# Proteins co-purifying with a tagged PHD-finger protein from Trypanosoma brucei

A tagged PHD-finger protein was immunoprecipitated from Trypanosoma brucei lysates and compared with the same procedure on untagged cells. PHD fingers are reader domains that often bind modified histone tails, and they are found in many chromatin-modifying complexes. The study examined such proteins as possible partners of histone acetyltransferase complexes.

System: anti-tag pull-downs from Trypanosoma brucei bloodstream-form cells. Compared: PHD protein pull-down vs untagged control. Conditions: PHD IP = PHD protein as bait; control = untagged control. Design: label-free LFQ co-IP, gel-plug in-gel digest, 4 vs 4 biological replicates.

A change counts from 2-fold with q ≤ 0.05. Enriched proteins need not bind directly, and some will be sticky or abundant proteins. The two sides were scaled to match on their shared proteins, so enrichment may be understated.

Of 100 proteins tested, 1 was enriched.

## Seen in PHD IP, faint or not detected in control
Tb927.10.9930 (hypothetical protein, conserved): 4/4 replicates.

The conserved hypothetical protein Tb927.10.9930 was detected in the bait pull-downs and not in the controls. The study lists it among proteins found with a HAT1-associated, NuA4-like complex.